== rpe – Ribulose-phosphate 3-epimerase in Bordetella pertussis ==

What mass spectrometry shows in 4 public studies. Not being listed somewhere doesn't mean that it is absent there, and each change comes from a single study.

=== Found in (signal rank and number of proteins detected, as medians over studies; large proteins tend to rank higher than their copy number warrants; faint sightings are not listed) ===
* cultured cells	no. 630 of 1500 (3 studies, 520 to 760)

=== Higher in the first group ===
* Bordetella pertussis Tohama I cultured in Steiner-Scholte medium; hfq deletion vs wild type, both in iron-depleted medium: 7.8-fold (n=4)
* Bordetella pertussis Tohama I cultured in Steiner-Scholte medium; iron-depleted vs iron-replete medium, hfq mutant: 5.4-fold (n=4)

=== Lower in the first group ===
* Bordetella pertussis Tohama I bacterial cells grown in Stainer-Scholte medium; JN1 rplN 5'-UTR mutant vs wild type: 1.7-fold (n=3)